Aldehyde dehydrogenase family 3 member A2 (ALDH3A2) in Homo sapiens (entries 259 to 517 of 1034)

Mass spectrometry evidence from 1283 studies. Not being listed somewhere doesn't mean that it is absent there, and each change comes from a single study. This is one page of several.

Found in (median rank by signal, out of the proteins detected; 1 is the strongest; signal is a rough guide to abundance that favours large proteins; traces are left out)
- SiHa cells (Homo sapiens with Human papillomavirus type 16) [rank 1000 of 3900 (1 study)]
- KM12 cells [rank 1200 of 5500 (2 studies, 1000 to 1400)]
- olfactory mucosa [rank 930 of 3300 (1 study)]
- PeTa cells [rank 980 of 3700 (1 study)]
- right atrium [rank 1200 of 5200 (2 studies, 1100 to 1200)]
- brain endothelial cells [rank 1500 of 8500 (1 study)]
- colon [rank 1100 of 4300 (8 studies, middle half 880 to 1500)]
- neuroblastoma cells [rank 460 of 800 (1 study)]
- glioblastoma tumor [rank 910 of 3100 (1 study)]
- thyroid [rank 720 of 1900 (3 studies, 410 to 770)]
- lung endothelial cells [rank 1500 of 8500 (1 study)]
- Capan-2 cells [rank 1100 of 4900 (1 study)]
- uterosacral ligament [rank 480 of 870 (1 study)]
- 2-cell embryo [rank 1300 of 6100 (1 study)]
- left ventricle [rank 1200 of 5000 (5 studies, 710 to 1400)]
- iPSC-derived neural cells [rank 1500 of 8300 (1 study)]
- induced neurons [rank 1300 of 5900 (5 studies, 930 to 2000)]
- cultured cancer cells [rank 1500 of 8300 (1 study)]
- Huh7 cells (Homo sapiens with Dengue virus) [rank 720 of 1800 (1 study)]
- differentiated neural progenitor cells [rank 1300 of 5900 (1 study)]
- 1321N1 cells [rank 1800 of 11000 (1 study)]
- KURAMOCHI cells [rank 1200 of 5100 (1 study)]
- UM-UC-3 cells [rank 1100 of 4100 (2 studies, 1000 to 1100)]
- Expi293F cells [rank 990 of 3400 (1 study)]
- brown adipocytes [rank 940 of 3100 (1 study)]
- iPSC-derived cardiomyocytes [rank 1200 of 4600 (8 studies, middle half 750 to 1500)]
- cerebral organoids [rank 1300 of 5400 (9 studies, middle half 1000 to 1300)]
- H1299 cells [rank 1500 of 7300 (3 studies, 1000 to 1600)]
- skull bone marrow [rank 1100 of 4300 (1 study)]
- heart [rank 1100 of 4200 (3 studies, 690 to 1100)]
- HGEK-16 gingival keratinocytes (Homo sapiens with Aggregatibacter aphrophilus) [rank 990 of 3300 (1 study)]
- articular chondrocytes [rank 1500 of 7200 (1 study)]
- skin mast cells [rank 940 of 2900 (1 study)]
- monocytes (Homo sapiens with Zika virus) [rank 920 of 2800 (1 study)]
- type 1 skeletal muscle fibers [rank 750 of 1900 (1 study)]
- glioma stem cells [rank 1500 of 7000 (3 studies, 1300 to 1900)]
- MCF7 and T47D cells [rank 1500 of 7400 (1 study)]
- small intestine epithelium [rank 520 of 890 (1 study)]
- cultured breast cell line [rank 1500 of 6900 (1 study)]
- A2780 cells [rank 1500 of 7300 (3 studies, 940 to 3300)]
- Huh7 cells (Homo sapiens with Severe acute respiratory syndrome coronavirus 2) [rank 1400 of 5900 (2 studies, 830 to 1900)]
- HCT116 cells [rank 1300 of 5600 (30 studies, middle half 1100 to 1600)]
- MDA-MB-468 cells [rank 1300 of 5600 (5 studies, 890 to 1900)]
- NCM460 cells [rank 650 of 1300 (1 study)]
- renal proximal tubular epithelial cells [rank 1500 of 7500 (1 study)]
- EA.hy926 cells [rank 1600 of 7900 (2 studies, 890 to 2300)]
- LNCaP AI cells [rank 1500 of 6700 (1 study)]
- mature monocyte-derived dendritic cells [rank 1100 of 3800 (1 study)]
- SK-OV-3 cells [rank 1200 of 4800 (3 studies, 1100 to 1300)]
- Huh7 cells (Homo sapiens with Poliovirus) [rank 760 of 1800 (1 study)]
- cardiac microtissue [rank 1000 of 3300 (1 study)]
- oral squamous cell carcinoma [rank 1200 of 4600 (1 study)]
- HGEK-16 gingival keratinocytes (Homo sapiens with Aggregatibacter aphrophilus with Aggregatibacter actinomycetemcomitans) [rank 1000 of 3300 (1 study)]
- NT2 cells [rank 1400 of 6100 (2 studies, 1200 to 1600)]
- type 2 skeletal muscle fibers [rank 790 of 1900 (1 study)]
- VM-Cub-1 cells [rank 890 of 2400 (1 study)]
- ovarian tumor [rank 1600 of 7300 (3 studies, 680 to 2100)]
- substantia nigra [rank 1300 of 5000 (2 studies, 1100 to 1500)]
- pluripotent stem cells [rank 1400 of 5600 (1 study)]
- nasal mucosa [rank 1200 of 4000 (1 study)]
- alveolar type 2 epithelial cells [rank 940 of 2600 (1 study)]
- NCI-H1568 cells [rank 1600 of 7200 (1 study)]
- HAP1 cells [rank 1600 of 7100 (11 studies, middle half 1400 to 1900)]
- SKOV3-IP1 cells [rank 1500 of 6300 (1 study)]
- PC-3 and PC-3M cells [rank 950 of 2600 (1 study)]
- HGEK-16 gingival keratinocytes [rank 1000 of 3100 (1 study)]
- cardiac organoids [rank 1300 of 5200 (2 studies, 1000 to 1700)]
- A431 cells [rank 1500 of 6200 (4 studies, 1300 to 2300)]
- iPSC-derived neurons [rank 1500 of 6800 (6 studies, 1400 to 1800)]
- skeletal muscle [rank 860 of 2100 (17 studies, middle half 760 to 1000)]
- Huh7 cells (Homo sapiens with Zika virus) [rank 800 of 1800 (1 study)]
- meninges [rank 990 of 2800 (2 studies, 860 to 1100)]
- lentoid bodies [rank 1800 of 8700 (1 study)]
- U-87 MG cells [rank 1400 of 5200 (4 studies, 1100 to 2000)]
- NCI-H1975 cells [rank 1400 of 5500 (2 studies, 830 to 2000)]
- pelvis [rank 1400 of 5400 (1 study)]
- renal proximal tubular epithelial cells (Homo sapiens with BK polyomavirus) [rank 1600 of 7500 (1 study)]
- JHOC-5 cells [rank 1600 of 6900 (2 studies, 1000 to 2100)]
- HFFF-TERT fibroblasts (Homo sapiens with human cytomegalovirus) [rank 1400 of 5800 (1 study)]
- LS174T cells [rank 1300 of 4700 (2 studies, 780 to 1800)]
- HT-29 cells [rank 1600 of 7100 (6 studies, 390 to 2100)]
- VCaP cells [rank 1500 of 6300 (2 studies)]
- mature monocyte-derived dendritic cells (Homo sapiens with human herpesvirus 1) [rank 1200 of 3800 (1 study)]
- H460 cells [rank 1000 of 3000 (1 study)]
- cortical organoids [rank 1300 of 4900 (4 studies, 740 to 1500)]
- bronchial epithelial cells (Homo sapiens with Severe acute respiratory syndrome-related coronavirus) [rank 1400 of 5400 (1 study)]
- HD-MB03 cells [rank 1300 of 4300 (2 studies, 1100 to 1500)]
- pancreatic cancer cell lines [rank 1100 of 3500 (1 study)]
- LM2 cells [rank 1700 of 7400 (1 study)]
- gingival fibroblasts (Homo sapiens with Human alphaherpesvirus 1) [rank 1400 of 5200 (1 study)]
- tear fluid [rank 1100 of 3100 (3 studies, 740 to 1200)]
- AML cells [rank 1500 of 6000 (3 studies, 660 to 3100)]
- blood outgrowth endothelial cells [rank 1800 of 8300 (1 study)]
- prostate [rank 970 of 2500 (3 studies, 870 to 1400)]
- iPSC-derived midbrain progenitor cells [rank 1600 of 6700 (1 study)]
- vertebra [rank 1500 of 5700 (1 study)]
- colon mucosa [rank 1200 of 3700 (4 studies, 610 to 1500)]
- MDA-MB-415 cells [rank 1200 of 4000 (1 study)]
- 293T cells [rank 1400 of 5400 (2 studies, 1200 to 1600)]
- astrocytes (Homo sapiens with Human immunodeficiency virus 1 with Severe acute respiratory syndrome coronavirus 2) [rank 1500 of 5600 (1 study)]
- iPSC-derived astrocytes (Homo sapiens with JC polyomavirus) [rank 1700 of 7600 (1 study)]
- transplanted colon organoids [rank 1300 of 4700 (1 study)]
- limbal epithelial stem cells [rank 1300 of 4100 (1 study)]
- myocardium [rank 1000 of 2800 (1 study)]
- AML blasts [rank 1500 of 5800 (2 studies, 1100 to 1900)]
- H292 cells [rank 810 of 1700 (1 study)]
- HGEK-16 gingival keratinocytes (Homo sapiens with Aggregatibacter actinomycetemcomitans) [rank 1200 of 3300 (1 study)]
- CHME3 cells [rank 1200 of 3800 (1 study)]
- DLD-1 cells [rank 1400 of 4600 (7 studies, 1100 to 1900)]
- midbrain organoids [rank 1300 of 4400 (2 studies, 1100 to 1500)]
- ML-2 cells [rank 1500 of 5800 (1 study)]
- ChiPS4 cells [rank 1200 of 3900 (1 study)]
- T47D cells [rank 1300 of 4300 (8 studies, middle half 1100 to 1800)]
- HEK293 cells [rank 1600 of 5900 (48 studies, middle half 1200 to 2000)]
- EBC-1 cells [rank 1400 of 5000 (2 studies, 850 to 2000)]
- iPSC-derived dopaminergic neurons [rank 1900 of 8800 (1 study)]
- right ventricle myocardium [rank 1000 of 2600 (1 study)]
- aortic endothelial cells [rank 1600 of 6100 (2 studies, 1300 to 1900)]
- BxPC-3 cells [rank 1200 of 3300 (3 studies, 1100 to 1200)]
- Caco-2 cells (Homo sapiens with Severe acute respiratory syndrome coronavirus 2) [rank 1400 of 5100 (4 studies, 920 to 1600)]
- Mast97 cells [rank 1900 of 8700 (1 study)]
- colon cancer cells [rank 1600 of 6100 (1 study)]
- RH36 cells [rank 1300 of 4300 (1 study)]
- monocyte-derived mature dendritic cells [rank 1300 of 3900 (1 study)]
- pleura [rank 1500 of 5500 (1 study)]
- MCF-7 cells [rank 1400 of 4800 (28 studies, middle half 1000 to 1600)]
- mature monocyte-derived dendritic cells (Homo sapiens with human herpesvirus 2) [rank 1300 of 3800 (1 study)]
- hippocampal graft (Homo sapiens with Mus musculus) [rank 1800 of 7600 (1 study)]
- SUIT-2 cells [rank 990 of 2300 (2 studies, 750 to 1200)]
- T24 cells [rank 1600 of 5700 (3 studies, 1200 to 2400)]
- KCNR cells [rank 1900 of 8700 (1 study)]
- astrocytes (Homo sapiens with Severe acute respiratory syndrome coronavirus 2) [rank 1500 of 5600 (1 study)]
- bone marrow stromal stem cells [rank 1300 of 3700 (1 study)]
- Panc 10.05 cells [rank 1500 of 5500 (1 study)]
- peripheral blood AML blasts [rank 1500 of 5500 (1 study)]
- bronchial epithelial cells (Homo sapiens with Severe acute respiratory syndrome coronavirus 2) [rank 1500 of 5400 (1 study)]
- meibomian gland carcinoma cells [rank 1300 of 3800 (1 study)]
- cholangiocytes [rank 1800 of 7500 (1 study)]
- iPSC-derived cortical neurons [rank 1500 of 5500 (2 studies, 1100 to 2000)]
- colon organoids [rank 1200 of 3300 (3 studies, 470 to 1300)]
- GP2d cells [rank 1700 of 6200 (1 study)]
- SCC13 cells [rank 1400 of 4400 (1 study)]
- metastatic tumor [rank 960 of 2100 (1 study)]
- lung airway cells [rank 820 of 1500 (1 study)]
- MAST109 cells [rank 2000 of 8700 (1 study)]
- pancreatic β-like cell spheroids [rank 1000 of 2400 (1 study)]
- GSC456 glioblastoma stem cells [rank 1800 of 7000 (1 study)]
- monocyte-derived mature dendritic cells (Homo sapiens with Human alphaherpesvirus 1) [rank 1300 of 3900 (1 study)]
- monocyte-derived mature dendritic cells (Homo sapiens with Human alphaherpesvirus 2) [rank 1300 of 3900 (1 study)]
- tumor [rank 1700 of 6200 (1 study)]
- SNU-C5 cells (Homo sapiens with Escherichia coli) [rank 2000 of 9100 (1 study)]
- ReN-derived astrocytes [rank 1000 of 2300 (1 study)]
- neural progenitor cells [rank 1800 of 7300 (3 studies, 720 to 1900)]
- liver sinusoidal endothelial cells [rank 1800 of 6800 (1 study)]
- iPSC-derived podocytes [rank 1200 of 3400 (1 study)]
- Calu-3 cells (Homo sapiens with Severe acute respiratory syndrome coronavirus 2) [rank 1800 of 7400 (4 studies, 860 to 3500)]
- IGROV1 cells [rank 1500 of 5200 (1 study)]
- OVSAHO cells [rank 1500 of 5000 (1 study)]
- BT-474 cells [rank 1600 of 5600 (3 studies, 1300 to 3000)]
- NB4 cells [rank 1500 of 4900 (2 studies, 1000 to 2000)]
- breast tumor [rank 1400 of 4100 (7 studies, 790 to 1800)]
- exocrine pancreas parenchyma [rank 1100 of 2500 (1 study)]
- metastatic pancreatic ductal adenocarcinoma tumor [rank 1800 of 7000 (1 study)]
- bone marrow mesenchymal stromal cells [rank 1500 of 4800 (2 studies, 1200 to 1800)]
- coronary artery endothelial cells [rank 1400 of 3900 (2 studies, 590 to 2100)]
- OCI-Ly1 cells [rank 1900 of 7900 (1 study)]
- Caco-2 cells [rank 1500 of 4900 (6 studies, 850 to 2100)]
- brain [rank 1500 of 4700 (5 studies, 1200 to 2200)]
- naive pluripotent stem cells [rank 1400 of 4300 (1 study)]
- A-498 cells [rank 1900 of 7400 (1 study)]
- temporal cortex [rank 1500 of 4800 (2 studies, 1400 to 1600)]
- ascending colon [rank 1100 of 2300 (1 study)]
- ovarian carcinoma [rank 1500 of 4400 (1 study)]
- infrarenal aorta [rank 1100 of 2300 (1 study)]
- SUM159PT cells [rank 1700 of 5600 (5 studies, 1100 to 2600)]
- glioblastoma stem cells [rank 1200 of 2900 (2 studies, 560 to 1800)]
- DAOY cells [rank 1700 of 5900 (2 studies, 1100 to 2300)]
- endothelial cells [rank 1100 of 2700 (2 studies, 680 to 1600)]
- monocyte-derived dendritic cells [rank 1000 of 2100 (1 study)]
- MEL202 R625G-DEG cells [rank 2000 of 7900 (1 study)]
- iPS cells [rank 1400 of 3800 (4 studies, 1100 to 1500)]
- germinal vesicle oocytes [rank 1700 of 6000 (1 study)]
- OMM2.3 cells [rank 1300 of 3300 (1 study)]
- Patu-T cells [rank 1200 of 2800 (1 study)]
- HUVEC [rank 1800 of 6500 (5 studies, 1700 to 2500)]
- brain organoids (Homo sapiens with Oropouche virus) [rank 1600 of 5200 (1 study)]
- low-density neutrophils [rank 1300 of 3200 (1 study)]
- SaOS-2 cells [rank 1900 of 7000 (1 study)]
- fibroblasts (Homo sapiens with human cytomegalovirus) [rank 1900 of 6600 (1 study)]
- OE33 cells [rank 1500 of 4600 (2 studies, 1400 to 1600)]
- HLE-B3 cells [rank 1600 of 4600 (1 study)]
- blood platelets [rank 1500 of 4100 (1 study)]
- oocytes [rank 1000 of 1900 (1 study)]
- dermal fibroblasts [rank 1700 of 5700 (8 studies, middle half 1600 to 1800)]
- KGN cells [rank 1500 of 4100 (3 studies, 530 to 1600)]
- oral squamous cell carcinoma tissue [rank 950 of 1700 (1 study)]
- hepatic progenitor cells [rank 1400 of 3400 (1 study)]
- skeletal muscle myotubes [rank 1400 of 3400 (2 studies, 1100 to 1600)]
- internal thoracic artery endothelial cells [rank 1300 of 3000 (1 study)]
- carotid artery [rank 1100 of 2200 (1 study)]
- SK-MEL-28 cells [rank 2000 of 7000 (2 studies, 1700 to 2200)]
- 3D bone model [rank 1400 of 3300 (1 study)]
- VL-17A cells [rank 1800 of 6100 (1 study)]
- olfactory bulb [rank 1400 of 3300 (1 study)]
- HEK293T cells [rank 1700 of 5500 (42 studies, middle half 1300 to 2100)]
- anus [rank 1200 of 2600 (1 study)]
- HL-60 cells [rank 1800 of 5500 (4 studies, 1400 to 2300)]
- BJ fibroblasts [rank 1200 of 2500 (1 study)]
- intracellular in epithelial cells (Pseudomonas aeruginosa with Homo sapiens) [rank 1500 of 4200 (1 study)]
- Flp-In 293 cells [rank 2100 of 7700 (1 study)]
- SNU-C5 cells [rank 2100 of 8000 (1 study)]
- HFFF-TERT fibroblasts (Homo sapiens with Human betaherpesvirus 5) [rank 2000 of 7000 (2 studies, 1300 to 2600)]
- colorectal tumor [rank 1500 of 4000 (5 studies, 1100 to 2400)]
- left ventricle myocardium [rank 1200 of 2700 (2 studies, 880 to 1600)]
- NBL-S cells [rank 1500 of 3900 (1 study)]
- A375 cells [rank 1800 of 6000 (13 studies, middle half 1400 to 2100)]
- SW480 cells [rank 2000 of 6900 (7 studies, 1000 to 3600)]
- terminal ileum [rank 930 of 1500 (1 study)]
- aortic valve [rank 1500 of 3800 (1 study)]
- MCF7-TR cells [rank 1300 of 3100 (1 study)]
- DU145 cells [rank 1900 of 6200 (2 studies, 1800 to 1900)]
- Hs 766T cells [rank 1200 of 2400 (2 studies, 940 to 1400)]
- HT-1080 cells [rank 1900 of 6600 (4 studies, 1700 to 2200)]
- cartilage chondrocytes [rank 1300 of 3100 (1 study)]
- lung microvascular endothelial cells [rank 1600 of 4600 (1 study)]
- peripheral blood leukemia cells [rank 1800 of 5600 (3 studies, 1600 to 2000)]
- astrocytes [rank 1500 of 4000 (3 studies, 1400 to 2300)]
- proximal colon [rank 960 of 1600 (1 study)]
- sputum [rank 1100 of 2200 (2 studies, 940 to 1300)]
- HFFF2 cells [rank 2000 of 6700 (1 study)]
- LNCaP-abl cells [rank 1100 of 1900 (1 study)]
- LPS141 cells [rank 2000 of 6600 (1 study)]
- U251 cells [rank 1800 of 5400 (3 studies, 960 to 1800)]
- OECM-1 cells [rank 2000 of 6700 (1 study)]
- myospheres [rank 1200 of 2500 (1 study)]
- keratinocytes [rank 1600 of 4100 (6 studies, 520 to 2700)]
- iPSC-derived cardiomyocyte differentiation culture [rank 1600 of 4400 (1 study)]
- mobilized peripheral blood CD34+ cells [rank 2300 of 8300 (1 study)]
- B cells [rank 1700 of 4900 (2 studies, 910 to 2500)]
- thrombus [rank 1200 of 2300 (1 study)]
- fibroblasts (Homo sapiens with Human betaherpesvirus 5) [rank 2100 of 6900 (1 study)]
- SCaBER cells [rank 1800 of 5400 (1 study)]
- SK-HEP-1 cells [rank 1500 of 3600 (1 study)]
- prefrontal cortex [rank 2300 of 8500 (1 study)]
- HEK293T cells (Homo sapiens with Severe acute respiratory syndrome coronavirus 2) [rank 1800 of 5200 (1 study)]
- MDA-MB-231 cells [rank 1700 of 4700 (31 studies, middle half 1200 to 2400)]
- Tig120 fibroblasts [rank 1500 of 3500 (1 study)]
- cortical plate [rank 1300 of 2600 (1 study)]
- vertebra bone marrow [rank 1900 of 5400 (1 study)]
- Hs 578T cells [rank 1900 of 5600 (2 studies, 960 to 2800)]
- white matter [rank 1500 of 3600 (3 studies, 1100 to 2200)]
- osteosarcoma cells [rank 2100 of 7100 (1 study)]
- cerebral cortex [rank 1900 of 5500 (5 studies, 1500 to 3100)]
- trigeminal ganglion [rank 1200 of 2300 (1 study)]
- peripheral blood mononuclear cells [rank 2000 of 5900 (5 studies, 1300 to 2100)]
- IMR-32 cells [rank 1400 of 3200 (1 study)]
- bone marrow stromal cells [rank 1400 of 2800 (2 studies, 1000 to 1700)]
- carotid atherosclerotic plaque [rank 1400 of 3000 (2 studies, 940 to 1900)]
- luminal progenitor cells [rank 1900 of 5800 (1 study)]